Dmel\CG9839 (LD40589p) in Drosophila melanogaster [Q9VHL1]

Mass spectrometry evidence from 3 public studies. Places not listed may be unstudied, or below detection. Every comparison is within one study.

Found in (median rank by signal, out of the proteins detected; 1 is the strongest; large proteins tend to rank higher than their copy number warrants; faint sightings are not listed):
prepupa; no. 4300 of 6900 (1 study)

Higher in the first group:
P. entomophila infection (16 h) vs uninfected, in dissected guts of adult male Drosophila melanogaster: 1.7× (n=5)
P. entomophila infection (16 h) vs uninfected, in dissected guts of adult female Drosophila melanogaster: 1.5× (n=5)

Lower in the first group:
salm knockdown vs wild type, in indirect flight muscles of adult Drosophila melanogaster: 2.3× (n=2)

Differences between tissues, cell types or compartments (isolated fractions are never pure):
jump muscle vs flight muscle, in Drosophila melanogaster: 8× lower (n=2)